# Proteome of Trichomonas vaginalis G3 carrying Mycoplasma hominis, grown at pH 5.9 (1 to 238 of 477)

Trichomonas vaginalis is a flagellated protozoan parasite of the human urogenital tract. It lacks typical mitochondria and relies on glycolysis and hydrogenosomes, anaerobic organelles that make ATP from pyruvate. These G3 parasites harbour the bacterium Mycoplasma hominis as an endosymbiont. The parasites were grown for 12 days at the standard culture pH of 5.9 and lysed whole.

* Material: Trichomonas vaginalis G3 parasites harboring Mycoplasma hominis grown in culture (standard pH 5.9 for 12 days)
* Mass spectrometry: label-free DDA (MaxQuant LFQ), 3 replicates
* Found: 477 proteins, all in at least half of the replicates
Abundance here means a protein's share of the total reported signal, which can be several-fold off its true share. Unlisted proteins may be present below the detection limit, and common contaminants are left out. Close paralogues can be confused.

Id,Protein name,Amount (%),Found in
KAI5549762.1,actin,4.8,3/3
KAI5532014.1,glyceraldehyde-3-phosphate dehydrogenase (NAD(P)+) (phosphorylating) protein,4.4,3/3
KAI5526534.1,thioredoxin peroxidase,3.8,3/3
KAI5535153.1,profilin (actin-binding protein) family,2.8,3/3
KAI5543176.1,elongation factor 1-alpha 1 family,1.8,3/3
KAI5494769.1,lactate dehydrogenase family protein,1.8,3/3
KAI5544378.1,TBP aldolase IIB domain protein domain-containing protein,1.7,3/3
KAI5506582.1,adhesin protein AP33-1 / succinate-CoA ligase (GDP-forming),1.4,3/3
KAI5541176.1,"TolA, putative",1.3,3/3
KAI5490587.1,pyruvate:ferredoxin oxidoreductase proprotein,1.3,3/3
KAI5541027.1,PEP carboxykin GTP family,1.2,3/3
KAI5515055.1,alcohol dehydrogenase 1,1,3/3
KAI5509527.1,lipid-binding START domain-containing protein,0.98,3/3
KAI5497328.1,protein transport,0.97,3/3
KAI5539292.1,phosphoglycerate kinase family,0.97,3/3
KAI5533197.1,"eukaryotic translation elongation factor 2a, tandem duplicate 1-related family",0.96,3/3
KAI5537445.1,heat shock protein 90 family member family,0.87,3/3
KAI5501929.1,cytosolic malate dehydrogenase,0.83,3/3
KAI5515429.1,ferredoxin 1,0.82,2/3
KAI5547337.1,ribosomal protein L10a,0.82,2/3
KAI5494062.1,enolase,0.78,3/3
KAI5549763.1,superoxide dismutase,0.74,3/3
KAI5529158.1,actin filament depolymerization,0.73,3/3
KAI5497251.1,endoribonuclease L-PSP family,0.72,3/3
KAI5490448.1,alpha-actinin,0.71,3/3
KAI5531608.1,TBP aldolase IIB domain protein domain-containing protein,0.7,3/3
KAI5512160.1,succinyl-CoA synthetase beta-subunit,0.68,3/3
KAI5496272.1,"pyruvate, phosphate dikinase protein",0.68,3/3
KAI5529274.1,60S ribosomal protein L3-related family,0.67,3/3
KAI5490508.1,cellular macromolecule catabolic process,0.66,3/3
KAI5536256.1,malic enzyme,0.65,3/3
KAI5505932.1,succinyl-CoA synthetase beta-subunit,0.62,3/3
KAI5485712.1,superoxide dismutase,0.62,3/3
KAI5553943.1,structural constituent of ribosome,0.61,3/3
KAI5543779.1,rRNA binding,0.61,3/3
KAI5525922.1,actin binding,0.6,3/3
KAI5554092.1,PEP carboxykin GTP family,0.58,3/3
KAI5496672.1,Chain A Triosephosphate isomerase,0.55,3/3
KAI5543236.1,tubulin beta 4 chain,0.55,3/3
KAI5502670.1,pyruvate:ferredoxin oxidoreductase proprotein,0.54,3/3
KAI5490152.1,ribosomal large subunit assembly,0.54,3/3
KAI5516961.1,"maturation of LSU-rRNA from tricistronic rRNA transcript (SSU-rRNA, 5.8S rRNA, LSU-rRNA)",0.52,3/3
KAI5552361.1,adenylate cyclase binding,0.52,3/3
KAI5534966.1,rRNA binding,0.51,3/3
KAI5531048.1,unspecified product,0.5,3/3
KAI5488024.1,Chain B Ribosomal Protein S3ae,0.5,3/3
KAI5525093.1,fimbrin/plastin family,0.5,3/3
KAI5490618.1,protein domain specific binding,0.5,3/3
KAI5489209.1,AP65-1 adhesin / malic enzyme,0.49,3/3
KAI5491026.1,malic enzyme,0.48,3/3
KAI5542562.1,ornithine carbamoyltransferase protein,0.47,3/3
KAI5487104.1,ribosome biogenesis,0.47,3/3
KAI5527873.1,cytoplasmic heat shock protein 70,0.47,3/3
KAI5523579.1,Ricin B-like lectins family,0.47,3/3
KAI5534867.1,methionine gamma-lyase,0.46,3/3
KAI5516960.1,translational elongation,0.46,3/3
KAI5493251.1,nucleoside diphosphate kinase family,0.43,3/3
KAI5520350.1,diflavin flavoprotein A 2-related family,0.43,3/3
KAI5537462.1,ornithine carbamoyltransferase protein,0.43,3/3
KAI5542435.1,GTP binding,0.43,3/3
KAI5509274.1,TBP aldolase IIB domain protein domain-containing protein,0.42,3/3
KAI5482946.1,NADPH-dependent butanol dehydrogenase,0.41,3/3
KAI5491644.1,14-3-3 protein A isoform,0.41,3/3
KAI5540184.1,enolase,0.4,3/3
KAI5552668.1,EcPNP-I-like purine nucleoside phosphorylase domain-containing protein,0.4,3/3
KAI5503487.1,Prismane protein-like family,0.38,3/3
KAI5515920.1,malic enzyme,0.36,2/3
KAI5509534.1,NADP-specific glutamate dehydrogenase 1-related family,0.36,3/3
KAI5549743.1,Chain c Uncharacterized Ribosomal Protein,0.36,3/3
KAI5531507.1,maturation of LSU-rRNA,0.35,3/3
KAI5524283.1,hydrogenosomal membrane protein 31 precursor,0.35,3/3
KAI5488247.1,histone H4-2,0.35,3/3
KAI5543358.1,Chain E 40s Ribosomal Protein S4,0.35,3/3
KAI5550532.1,actin filament binding,0.35,3/3
KAI5497466.1,V-type ATP synthase regulatory subunit B/beta family,0.35,3/3
KAI5549286.1,Chain S Ribosomal Protein S13p/s18e,0.34,3/3
KAI5488248.1,alpha actinin-3,0.34,3/3
KAI5530173.1,Arp2/3 complex-mediated actin nucleation,0.34,3/3
KAI5502785.1,coronin family,0.32,3/3
KAI5525953.1,ribonucleoside-diphosphate family,0.32,3/3
KAI5551992.1,histone H2B,0.31,3/3
KAI5487968.1,heat shock protein 70kDa family,0.31,3/3
KAI5546240.1,Chain T Ribosomal Protein S19e,0.3,3/3
KAI5521474.1,"pyruvate, phosphate dikinase protein",0.3,3/3
KAI5490470.1,universal ribosomal protein uL13 family,0.29,3/3
KAI5493574.1,glycogen phosphorylase family protein,0.29,3/3
KAI5497309.1,"hydrogenosomal oxygen reductase, anaerobic nitric oxide reductase flavorubredoxin family",0.29,3/3
KAI5492786.1,pyrophosphate--fructose 6-phosphate 1-phosphotransferase 2 (PFP2),0.28,3/3
KAI5513829.1,succinyl-CoA synthetase beta-subunit,0.28,3/3
KAI5510348.1,protein of unknown function (DUF542),0.28,3/3
KAI5545638.1,regulation of translation involved in cellular response to UV,0.28,3/3
KAI5506262.1,succinyl CoA synthetase-2 alpha subunit,0.28,3/3
KAI5551642.1,Chain P Ribosomal Protein S19,0.28,3/3
KAI5537198.1,unspecified product,0.27,3/3
KAI5549674.1,cysteine-type peptidase protein,0.27,3/3
KAI5539528.1,structural constituent of ribosome,0.27,3/3
KAI5530889.1,thioredoxin reductase,0.27,3/3
KAI5522343.1,initiation factor 5A,0.26,3/3
KAI5489434.1,Chain W Ribosomal Protein S15a,0.26,3/3
KAI5493971.1,C2 domain-containing protein family,0.26,3/3
KAI5542611.1,Chain R 40s Ribosomal Protein S17-b,0.26,3/3
KAI5547088.1,Chain G 40s Ribosomal Protein S6,0.25,3/3
KAI5523371.1,dehydrogenase 1-related family,0.25,3/3
KAI5483935.1,structural constituent of ribosome,0.25,3/3
KAI5515714.1,phosphoglycerate kinase family,0.25,3/3
KAI5552715.1,heteropolysaccharide binding,0.24,3/3
KAI5533187.1,GlgB family,0.24,3/3
KAI5542004.1,profilin (actin-binding protein) family,0.23,2/3
KAI5547548.1,Chain Y Ribosomal Protein S24e,0.23,3/3
KAI5530229.1,regulation of pentose-phosphate shunt,0.23,3/3
KAI5542702.1,cathepsin L-like cysteine proteinase precursor,0.23,3/3
KAI5551340.1,cytoplasmic translation,0.23,3/3
KAI5488313.1,AP65-1 adhesin / malic enzyme,0.23,3/3
KAI5526669.1,glucose-6-phosphate isomerase family protein,0.22,3/3
KAI5536325.1,V-type proton ATPase catalytic subunit a family,0.22,3/3
KAI5536540.1,actin 3 family,0.21,3/3
KAI5528428.1,"Clan MH, family M20, peptidase T-like metallopeptidase",0.21,3/3
KAI5540426.1,Chain I 40s Ribosomal Protein S8,0.21,3/3
KAI5534141.1,structural constituent of ribosome,0.21,3/3
KAI5541270.1,transketolase 1-related family,0.2,3/3
KAI5511513.1,adenosylhomocysteinase,0.2,3/3
KAI5513455.1,NADPH-dependent butanol dehydrogenase domain-containing protein,0.2,3/3
KAI5537778.1,cell redox homeostasis,0.2,3/3
KAI5543796.1,Chain L Uncharacterized rRNA-Binding Protein,0.2,3/3
KAI5540181.1,poly(U) RNA binding,0.19,3/3
KAI5520684.1,actin-related protein 2/3 complex subunit 4 family,0.19,3/3
KAI5487925.1,tryparedoxin peroxidase,0.19,3/3
KAI5524019.1,Chain U Ribosomal Protein S10p/S20e,0.19,3/3
KAI5553446.1,alpha tubulin,0.18,3/3
KAI5548223.1,actin binding,0.18,3/3
KAI5514045.1,beta-eliminating lyase,0.18,3/3
KAI5541039.1,Chain D Ribosomal Protein S3,0.18,3/3
KAI5528364.1,structural constituent of ribosome,0.18,3/3
KAI5506606.1,thiol peroxidase,0.18,3/3
KAI5541140.1,translational elongation,0.18,3/3
KAI5547747.1,phosphomannomutase 45a family,0.18,3/3
KAI5551673.1,cytosolix non-specific dipeptidase family,0.18,3/3
KAI5546824.1,40S ribosomal protein S25,0.18,3/3
KAI5548785.1,structural constituent of ribosome,0.17,3/3
KAI5488459.1,XAA-PRO dIpeptidase family,0.17,3/3
KAI5551603.1,"2 iron, 2 sulfur cluster binding",0.17,3/3
KAI5491792.1,S100 protein binding,0.17,2/3
KAI5486407.1,glutaredoxin domain-containing protein,0.16,3/3
KAI5542612.1,ribosomal protein family,0.16,3/3
KAI5552351.1,Arp2/3 complex-mediated actin nucleation,0.16,3/3
KAI5505219.1,Chain g Guanine Nucleotide-binding Protein Beta Subunit,0.16,3/3
KAI5552628.1,protein domain specific binding,0.16,3/3
KAI5548905.1,nucleoside diphosphate kinase family,0.16,3/3
KAI5533521.1,ribosomal protein L5,0.16,3/3
KAI5523581.1,carbamate kinase,0.16,3/3
KAI5489183.1,aspartate-ammonia ligase family,0.16,3/3
KAI5537490.1,cysteine synthase family protein domain-containing protein,0.16,2/3
KAI5541926.1,cytosolic malate dehydrogenase,0.15,2/3
KAI5514014.1,calcium-binding protein family,0.15,3/3
KAI5511070.1,epimerase-related family,0.15,3/3
KAI5504456.1,Rab GDP-dissociation inhibitor family,0.15,3/3
KAI5503366.1,glyceraldehyde-3-phosphate dehydrogenase (NAD(P)+) (phosphorylating) protein,0.15,2/3
KAI5486845.1,phosphopyruvate hydratase family,0.15,3/3
KAI5492631.1,microtubule binding,0.15,3/3
KAI5537503.1,clathrin heavy chain family,0.15,3/3
KAI5551116.1,unspecified product,0.15,2/3
KAI5538692.1,calcium-binding protein family,0.15,3/3
KAI5494855.1,flavodoxin-like fold family protein,0.15,3/3
KAI5508301.1,alcohol dehydrogenase YQHD family,0.15,3/3
KAI5536341.1,"guanine deglycation, methylglyoxal removal",0.15,3/3
KAI5548268.1,structural constituent of ribosome,0.14,3/3
KAI5527195.1,calcium ion binding,0.14,2/3
KAI5505392.1,adenylate kinase protein,0.14,3/3
KAI5504731.1,gamete generation protein family,0.14,3/3
KAI5529304.1,ribosomal large subunit assembly,0.14,3/3
KAI5541981.1,glucokinase family,0.14,3/3
KAI5500708.1,translational elongation,0.14,3/3
KAI5548067.1,heteropolysaccharide binding,0.13,3/3
KAI5526582.1,translational elongation,0.13,3/3
KAI5484627.1,thiomorpholine-carboxylate dehydrogenase protein,0.13,3/3
KAI5529646.1,actin 3 family,0.13,3/3
KAI5525495.1,glyceraldehyde-3-phosphate dehydrogenase (NAD(P)+) (phosphorylating) protein,0.13,3/3
KAI5543235.1,structural constituent of ribosome,0.13,3/3
KAI5494077.1,"chaperone protein, calreticulin/calnexin family",0.13,3/3
KAI5551274.1,small GTPase mediated signal transduction,0.13,3/3
KAI5525019.1,Chain X 40s Ribosomal Protein S23,0.12,3/3
KAI5553838.1,structural constituent of ribosome,0.12,2/3
KAI5544840.1,mitochondrial 60 kDa heat shock protein family,0.12,3/3
KAI5526115.1,inositol-3-phosphate synthase protein,0.12,3/3
KAI5491642.1,6-phosphofructokinase protein,0.12,3/3
KAI5539302.1,aspartyl-tRNA synthetase family,0.12,3/3
KAI5488493.1,heteropolysaccharide binding,0.12,3/3
KAI5487894.1,Aminotran_5 domain-containing protein,0.12,3/3
KAI5497220.1,Arp2/3 complex-mediated actin nucleation,0.11,3/3
KAI5552501.1,structural constituent of ribosome,0.11,2/3
KAI5497463.1,DNA binding,0.11,2/3
KAI5551793.1,protein of unknown function (DUF542),0.11,3/3
KAI5547536.1,transaldolase family,0.11,3/3
KAI5521744.1,peroxiredoxin protein,0.11,3/3
KAI5540309.1,chaperonin subunit alpha1 CCTalpha,0.11,3/3
KAI5494923.1,RNA-binding protein family,0.11,3/3
KAI5487323.1,unspecified product,0.11,3/3
KAI5495440.1,small GTPase mediated signal transduction,0.11,3/3
KAI5549002.1,structural constituent of ribosome,0.11,3/3
KAI5517335.1,lipid transport,0.11,3/3
KAI5484639.1,aspartate aminotransferase yhdr-related family,0.1,3/3
KAI5524415.1,regulation of pentose-phosphate shunt,0.1,2/3
KAI5515514.1,RNA binding,0.1,3/3
KAI5487173.1,threonyl-tRNA synthase family,0.099,3/3
KAI5554086.1,amino acid aminotransferase family,0.099,3/3
KAI5539546.1,syntaxin-16 family,0.098,3/3
KAI5517567.1,C2 domain-containing protein family,0.098,3/3
KAI5523125.1,ribosomal protein family,0.096,3/3
KAI5542838.1,acetyl-CoA hydrolase family,0.096,3/3
KAI5553277.1,BMG10 domain-containing protein,0.095,3/3
KAI5550870.1,Arp2/3 complex binding,0.095,3/3
KAI5549673.1,cytosolix non-specific dipeptidase family,0.095,3/3
KAI5511519.1,poly(U) RNA binding,0.094,3/3
KAI5548740.1,Chain a 40s Ribosomal Protein S26,0.094,3/3
KAI5530130.1,ribosomal large subunit biogenesis,0.094,3/3
KAI5528799.1,sorting nexin C terminal-containing protein,0.092,3/3
KAI5525141.1,mannose-6-phosphate receptor family member family,0.09,3/3
KAI5549091.1,AAA-family ATPase family,0.089,3/3
KAI5513850.1,Chain A Aminotransferase Class V Family Protein,0.089,3/3
KAI5524236.1,phosphatidylinositol transporter protein,0.088,3/3
KAI5489411.1,"proton-exporting ATPase activity, phosphorylative mechanism",0.085,3/3
KAI5522532.1,peptidyl-prolyl cis-trans isomerase protein,0.082,3/3
KAI5489199.1,heat shock protein 70 (HSP70)-4,0.081,3/3
KAI5547948.1,structural constituent of ribosome,0.08,3/3
KAI5506746.1,actin filament capping,0.079,3/3
KAI5540316.1,regulation of endocytosis,0.079,3/3
KAI5500502.1,aspartate aminotransferase yhdr-related family,0.079,3/3
KAI5518052.1,hybrid-cluster protein,0.077,3/3
KAI5486591.1,Chain A Thioredoxin,0.076,3/3
KAI5496520.1,ribosomal protein family,0.076,3/3
KAI5517513.1,cell redox homeostasis,0.075,3/3
KAI5521869.1,Profilin,0.074,3/3
KAI5553169.1,adenylate kinase,0.073,3/3
KAI5539002.1,redoxin family,0.073,2/3
KAI5494489.1,Chain B Ribosomal Protein S3ae,0.073,3/3
KAI5513929.1,cysteine proteinase,0.072,2/3
KAI5492981.1,WD repeat-containing protein 1 family,0.072,3/3
KAI5511095.1,Rac1-related protein,0.071,3/3

The most abundant proteins include glycolytic enzymes (glyceraldehyde-3-phosphate dehydrogenase, enolase, phosphoglycerate kinase), actin cytoskeleton proteins, and hydrogenosomal enzymes such as pyruvate:ferredoxin oxidoreductase, malic enzyme, succinyl-CoA synthetase and ferredoxin. Some hydrogenosomal enzymes double as the surface adhesins AP33 and AP65. Only parasite proteins were searched for, so the Mycoplasma endosymbiont is not represented.